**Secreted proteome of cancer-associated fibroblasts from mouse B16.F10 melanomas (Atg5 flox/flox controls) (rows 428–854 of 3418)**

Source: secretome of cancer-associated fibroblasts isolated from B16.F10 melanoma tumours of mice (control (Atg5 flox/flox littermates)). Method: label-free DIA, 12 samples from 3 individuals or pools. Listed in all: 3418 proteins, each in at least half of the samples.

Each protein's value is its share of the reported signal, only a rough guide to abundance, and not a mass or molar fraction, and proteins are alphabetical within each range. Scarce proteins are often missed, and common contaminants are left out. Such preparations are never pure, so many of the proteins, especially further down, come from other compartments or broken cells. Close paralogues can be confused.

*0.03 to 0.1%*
gene name,annotated in
Acat1,mitochondrion
Actr1a/Actr1b,cytoplasm and cytoskeleton
Actr2,cytoplasm and cytoskeleton
Aimp1,nucleus and cytoplasm
Ak2,mitochondrion
Aldoc,
Anxa1,nucleus and cytoplasm
App,cell membrane and membrane
Atp6v1h,cytoplasmic vesicle and clathrin-coated vesicle membrane
Boc,membrane
Cand1,cytoplasm and nucleus
Capg,nucleus and cytoplasm
Caprin1,cytoplasm and cytoplasmic ribonucleoprotein granule
Cbr1,cytoplasm
Cdc37,cytoplasm
Clic1,nucleus and cytoplasm
Creg1,secreted
Cttn,cytoplasm and cytoskeleton
Dhx15,nucleus and nucleolus
Eif2s1,cytoplasm and stress granule
Eif3b,cytoplasm and stress granule
Erp29,endoplasmic reticulum and melanosome
Etf1,cytoplasm
Fkbp1a,cytoplasm and cytosol
Fth1,cytoplasm and cytoplasmic vesicle
Hdgf,nucleus and cytoplasm
Hnrnpd,nucleus and cytoplasm
Hspd1,mitochondrion
Lamc1,secreted and extracellular space
Lasp1,cytoplasm and cell cortex
Mcm5,nucleus and chromosome
Myg1,nucleus and nucleoplasm
Nap1l1,nucleus and cytoplasm
Nucks1,nucleus and chromosome
Papln,secreted
Pcna,nucleus
Pdap1,
Pdcd6ip,cytoplasm and cytosol
Pfdn2,nucleus and cytoplasm
Ppic,cytoplasm
Ppp3cb/Ppp3ca,cytoplasm
Psma4,cytoplasm and nucleus
Psmd4,
Rad23a,nucleus
Rhoa,cell membrane and cytoplasm
Rpl11,nucleus and nucleolus
Rpl18a,cytoplasm
Rpl19,cytoplasm
Snx2,early endosome membrane and cell projection
Ssb,nucleus
Stx7,early endosome membrane
Tbca,cytoplasm and cytoskeleton
Ube2m,
Vps26a,cytoplasm and endosome membrane
Ybx1,cytoplasm and nucleus

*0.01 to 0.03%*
gene,annotated in
Abi1,cytoplasm and nucleus
Abracl,
Acaca,cytoplasm and cytosol
Acot7,cytoplasm and cytosol
Acp1,cytoplasm
Acta1,cytoplasm and cytoskeleton
Actl6a,nucleus
Adh5,cytoplasm
Adi1,cytoplasm and nucleus
Aga,lysosome
Agrn,synapse and cell membrane
Agt,secreted
Ahnak,
Ahnak2,
Ahsa1,cytoplasm and cytosol
Aimp2,cytoplasm and cytosol
Akr1b7,cytoplasm
Alyref,nucleus and cytoplasm
Angpt2,secreted
Anp32b,nucleus
Anp32e,cytoplasm and nucleus
Anxa2,secreted and extracellular space
Anxa5,
Ap2a1,cell membrane and membrane
Ap2b1,cell membrane and membrane
Ap2m1,cell membrane and membrane
Ap2s1,cell membrane and membrane
Apeh,cytoplasm
Apex1,nucleus and nucleolus
Api5,nucleus and cytoplasm
Apip,cytoplasm
Arcn1,cytoplasm and Golgi
Arpc2,cytoplasm and cytoskeleton
Arpc5l,cytoplasm and cytoskeleton
Arsa,endoplasmic reticulum and lysosome
Arsb,lysosome and cell surface
Asl,
Atp1a3/Atp1a1,cell membrane
Atp5if1,mitochondrion
Atp6v1b2,apical cell membrane and melanosome
Atp6v1e1,apical cell membrane and cytoplasmic vesicle
Banf1,nucleus and chromosome
Bcan,secreted and extracellular space
Bcat1,cytoplasm
Blmh,cytoplasm and cytoplasmic granule
Blvra,cytoplasm and cytosol
Bola2,cytoplasm and nucleus
Bsg,cell membrane and photoreceptor inner segment
Btd,secreted and extracellular space
Btf3,cytoplasm and nucleus
C1ra,secreted and cell surface
C3,secreted and cell surface
Ca14,membrane
Cacybp,nucleus and cytoplasm
Calm1/Calm2/Calm3,cytoplasm and cytoskeleton
Capza1,cytoplasm and cytoskeleton
Cars1,cytoplasm
Cbr3,cytoplasm
Ccn1,secreted
Ccs,cytoplasm
Cd81,cell membrane and basolateral cell membrane
Cdc5l,nucleus and cytoplasm
Cdh2,cell membrane and sarcolemma
Cep55,cytoplasm and cytoskeleton
Cfl2,nucleus and cytoplasm
Chadl,secreted and extracellular space
Ckap5,cytoplasm and cytoskeleton
Clic4,cytoplasm and cytoskeleton
Clta,cytoplasmic vesicle membrane and membrane
Cnn3,
Cntfr,cell membrane
Copa,cytoplasm and Golgi
Copb1,cytoplasm and Golgi
Copb2,cytoplasm and cytosol
Cope,cytoplasm and Golgi
Cops4,cytoplasm and nucleus
Cops5,cytoplasm and cytosol
Cops8,cytoplasm and nucleus
Coro1c,cell membrane and cell projection
Cpq,endoplasmic reticulum and Golgi
Cpsf7,nucleus and cytoplasm
Creld2,endoplasmic reticulum
Crip2,
Csrp1,nucleus
Cuta,
Cxcl10,secreted
Dazap1,cytoplasm and nucleus
Dcps,cytoplasm and nucleus
Dctn2,cytoplasm and cytoskeleton
Ddb1,cytoplasm and nucleus
Ddx19a,cytoplasm and nucleus
Ddx39a/Ddx39b,nucleus and cytoplasm
Ddx5,nucleus and nucleolus
Dhfr,mitochondrion and cytoplasm
Dnaja2,membrane
Dnm1l,cytoplasm and cytosol
Dnpep,cytoplasm
Dpp7,lysosome and cytoplasmic vesicle
Dpy30,nucleus and Golgi
Dpysl3,cytoplasm and cell projection
Dut,nucleus
Dync1i2,cytoplasm and cytoskeleton
Dynlrb1,cytoplasm and cytoskeleton
Edil3,secreted
Eef1a2,endoplasmic reticulum
Efemp2,secreted and extracellular space
Efhd2,membrane raft
Ehd3/Ehd1,recycling endosome membrane and cell membrane
Eif1a/Eif1ax,cytoplasm
Eif2a,
Eif2s2,cytoplasm and cytosol
Eif2s3x,cytoplasm and cytosol
Eif3a,cytoplasm and cytoskeleton
Eif3c,cytoplasm
Eif3d,cytoplasm
Eif3f,cytoplasm
Eif3h,cytoplasm
Eif3i,cytoplasm
Eif3j1/Eif3j2,cytoplasm
Eif3k,nucleus and cytoplasm
Eif4g1,cytoplasm and nucleus
Eif5,cytoplasm
Eif6,cytoplasm and nucleus
Eloc,nucleus
Eml2,cytoplasm and cytoskeleton
Eno2,cytoplasm and cell membrane
Eno3,cytoplasm
Epn2,cytoplasm
Eps8,cytoplasm and cell cortex
Etfb,mitochondrion
Fabp3,cytoplasm
Fabp7,cytoplasm
Fam3c,secreted and cytoplasmic vesicle
Flnb,cytoplasm and cell cortex
Flnc,cytoplasm and membrane
Frzb,secreted
Fubp1,nucleus
Galk1,
Galm,cytoplasm
Gart,
Gclm,
Gdi1,cytoplasm and Golgi
Gfus,
Glb1,lysosome
Glod4,mitochondrion
Gnpda1,cytoplasm
Gps1,cytoplasm and nucleus
Gspt1,
Gsr,mitochondrion and cytoplasm
Gtf2i,cytoplasm and nucleus
H1-0,nucleus and chromosome
H2az1/H2az2,nucleus and chromosome
Hars1,cytoplasm
Hddc2,
Hdlbp,cytoplasm and nucleus
Hexb,lysosome and cytoplasmic vesicle
Hgs,cytoplasm and early endosome membrane
Hk2,mitochondrion and cytoplasm
Hmcn1,secreted and extracellular space
Hmga1,nucleus and chromosome
Hmgb3,nucleus and chromosome
Hmgn1,nucleus and cytoplasm
Hnrnph1,nucleus and nucleoplasm
Hnrnpl,nucleus and nucleoplasm
Hnrnpm,nucleus
Hspa9,mitochondrion and nucleus
Iah1,
Iap,
Iars1,cytoplasm and cytosol
Ide,cytoplasm and cytosol
Impa1,cytoplasm
Impdh2,cytoplasm and nucleus
Ipo5,cytoplasm and nucleus
Ipo7,cytoplasm and nucleus
Iqgap1,cell membrane and nucleus
Itgb1,cell membrane and cell projection
Itpa,cytoplasm
Jpt1,nucleus and cytoplasm
Jpt2,cytoplasm and nucleus
Kars1,cytoplasm and cytosol
Khdrbs1,nucleus and cytoplasm
Lama5,secreted and extracellular space
Lamp1,lysosome and endosome membrane
Lamp2,lysosome and endosome membrane
Lap3,cytoplasm
Ldlr,cell membrane and membrane
Lima1,cytoplasm and cell junction
Lin7c,cell membrane and basolateral cell membrane
Lman1,endoplasmic reticulum and Golgi
Lrrfip1,nucleus and cytoplasm
Lsm2,nucleus
Mad2l1,nucleus and chromosome
Magoh/Magohb,nucleus and cytoplasm
Man2a1,Golgi
Map2k1,cytoplasm and cytoskeleton
Map4,cytoplasm and cytoskeleton
Mapk1,cytoplasm and cytoskeleton
Mapre1,cytoplasm and cytoskeleton
Marcksl1,cytoplasm and cytoskeleton
Mars1,cytoplasm and cytosol
Mcm2,nucleus and chromosome
Mcm3,nucleus and chromosome
Mcm4,nucleus and chromosome
Mcm6,nucleus and chromosome
Mcm7,nucleus and chromosome
Me1,cytoplasm
Met,membrane
Minpp1,endoplasmic reticulum and secreted
Mthfd1,cytoplasm
Mybbp1a,nucleus and nucleolus
Myh9,cytoplasm and cytoskeleton
Mylk,cytoplasm and cell projection
Naa15,cytoplasm and nucleus
Nampt,nucleus and cytoplasm
Nans,cytoplasm
Nars1,cytoplasm
Nasp,cytoplasm and nucleus
Naxe,mitochondrion and secreted
Nedd8,nucleus
Nenf,secreted and extracellular space
Neo1,cell membrane
Nif3l1,cytoplasm and nucleus
Nit2,cytoplasm
Nono,nucleus and nucleolus
Npc2,secreted and endoplasmic reticulum
Npepl1,
Npepps,cytoplasm and cytosol
Nrp2,membrane
Nsfl1c,nucleus and Golgi
Nutf2,cytoplasm and cytosol
Oat,mitochondrion
Ola1,cytoplasm and nucleus
Otub1,cytoplasm
Pacsin2,cytoplasm and cytoskeleton
Pafah1b1,cytoplasm and cytoskeleton
Pafah1b2,cytoplasm
Paics,
Pakap,apical cell membrane
Pcbp2,nucleus and cytoplasm
Pcmt1,cytoplasm and cytosol
Pcnp,nucleus
Pdxk,cytoplasm and cytosol
Pfas,cytoplasm
Pfdn1,
Pfdn5,nucleus
Pfdn6,
Pfn2,cytoplasm and cytoskeleton
Pgp,
Phf5a,nucleus
Phpt1,cytoplasm
Picalm,cell membrane and membrane
Pin1,nucleus and cytoplasm
Pklr,
Plbd2,lysosome
Plec,cytoplasm and cytoskeleton
Plin3,lipid droplet and endosome membrane
Plp1,cell membrane and myelin membrane
Plxnb2,cell membrane
Pmm2,cytoplasm
Polr2f,nucleus and nucleolus
Ppa1,cytoplasm
Ppid,cytoplasm and nucleus
Ppp1cb,cytoplasm and nucleus
Ppp2cb/Ppp2ca,cytoplasm and nucleus
Ppp5c,nucleus and cytoplasm
Pqbp1,nucleus and cytoplasmic granule
Prdx3,mitochondrion and cytoplasm
Prep,cytoplasm
Prkaca/Prkacb,cytoplasm and cell membrane
Pros1,secreted
Prps2,
Prrc2c,cytoplasm and stress granule
Psmb3,cytoplasm and nucleus
Psmc1,cytoplasm and nucleus
Psmc3,cytoplasm and nucleus
Psmc4,cytoplasm and nucleus
Psmc5,cytoplasm and nucleus
Psmc6,cytoplasm and nucleus
Psmd1,
Psmd11,
Psmd14,
Psmd5,
Psmd6,
Psme1,
Puf60,nucleus
Purb,nucleus
Pycr3,cytoplasm
Q91V76,nucleus and cytoplasm
Qdpr,
QNG1,
Rab11b,recycling endosome membrane and cytoplasmic vesicle
Rad23b,nucleus and cytoplasm
Rbm39,nucleus
Rbmxl1/Rbmx,nucleus
Rdx,cell membrane and cytoplasm
Renbp,
Rida,cytoplasm and nucleus
Rnaset2a/Rnaset2b,secreted and lysosome
Rpl23a,cytoplasm and nucleus
Rpl36a,cytoplasm
Rpl37a,cytoplasm
Rpl38,cytoplasm
Rps27l,
Rtcb,nucleus and cytoplasm
Rtn4,endoplasmic reticulum and cell membrane
Ruvbl2,nucleus and nucleoplasm
S100a11,cytoplasm and nucleus
S100b,cytoplasm and nucleus
Sacs,cytoplasm
Sarnp,nucleus
Scly,cytoplasm and cytosol
Scrn1,cytoplasm
Sdf4,Golgi
Sec23b,cytoplasmic vesicle and copii-coated vesicle membrane
Selenbp1,nucleus and cytoplasm
Septin1,cytoplasm and cytoskeleton
Septin2,cytoplasm and cytoskeleton
Septin7,cytoplasm and chromosome
Septin9,cytoplasm and cytoskeleton
Serpinb6,cytoplasm
Sf3b2,nucleus
Sf3b3,nucleus
Sgta,cytoplasm and nucleus
Sirpa,membrane
Slc7a5,apical cell membrane and cell membrane
Smpdl3a,secreted
Snrpb/Snrpn,cytoplasm and cytosol
Snrpd1,cytoplasm and cytosol
Snrpf,cytoplasm and cytosol
Snx1,endosome membrane and Golgi
Snx5,endosome and early endosome
Sod1,cytoplasm and nucleus
Sord,mitochondrion and cell projection
Sptbn1,cytoplasm and cytoskeleton
Srm,
Srsf2,nucleus and nucleoplasm
Strap,cytoplasm and nucleus
Stx12,endosome membrane and Golgi
Syncrip,nucleus and nucleoplasm
Tardbp,nucleus and cytoplasm
Tcea1,nucleus
Tfg,
Tfrc,cell membrane and melanosome
Tinagl1,secreted
Tmod3,cytoplasm and cytoskeleton
Tnpo3,nucleus and cytoplasm
Tpm1,cytoplasm and cytoskeleton
Tpm4,cytoplasm and cytoskeleton
Tpp2,cytoplasm and nucleus
Tra2b,nucleus
Trim28,nucleus
Tubb6,cytoplasm and cytoskeleton
Twf1,cytoplasm and cytoskeleton
U2af2,nucleus
Uba2,cytoplasm and nucleus
Ube2i,nucleus and cytoplasm
Ube2k,cytoplasm
Ube2l3,nucleus and cytoplasm
Ube2v1,nucleus
Uggt1,endoplasmic reticulum
Unc5c,cell membrane and cell surface
Uqcrb,mitochondrion
Usp14,cytoplasm and cell membrane
Vars1,
Vasp,cytoplasm and cytoskeleton
Vcl,cell membrane and cell junction
Vps29,cytoplasm and membrane
Vps35,cytoplasm and membrane
Wbp2,cytoplasm and nucleus
Wdr48,nucleus and cytoplasm
Xpnpep1,cytoplasm and cytosol
Yars1,cytoplasm and nucleus